Title: PLZF co-immunoprecipitation versus IgG control in cultured mouse undifferentiated spermatogonia

PLZF (encoded by Zbtb16) is a zinc-finger transcription factor needed for self-renewal of undifferentiated spermatogonia, the germline stem and progenitor cells that sustain sperm production. Spermatogonia from wild-type mouse testes were grown on feeder layers of mouse embryonic fibroblasts in medium containing GDNF, bFGF and EGF. Their lysates were immunoprecipitated with an anti-PLZF antibody or a non-specific IgG, and the captured proteins were identified by mass spectrometry to find PLZF binding partners.

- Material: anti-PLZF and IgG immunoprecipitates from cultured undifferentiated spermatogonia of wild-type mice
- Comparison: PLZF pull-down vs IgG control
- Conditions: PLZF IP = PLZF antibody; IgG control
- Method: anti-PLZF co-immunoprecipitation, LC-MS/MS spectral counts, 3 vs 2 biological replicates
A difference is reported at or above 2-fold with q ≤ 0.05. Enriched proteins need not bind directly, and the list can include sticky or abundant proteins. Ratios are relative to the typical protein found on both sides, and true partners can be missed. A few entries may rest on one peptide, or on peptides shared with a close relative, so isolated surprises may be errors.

Of 258 proteins compared, 1 was enriched.

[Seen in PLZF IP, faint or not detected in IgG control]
- Zbtb16 Zinc finger and BTB domain containing 16 [Q3UQ17] [3/3 replicates]

The bait itself, PLZF, was the one protein called enriched over the IgG control by this strict test; this does not rule out co-precipitating partners that fell short of the cut-off. Because the cells grow on mouse fibroblast feeders, the lysate may also carry feeder-cell proteins.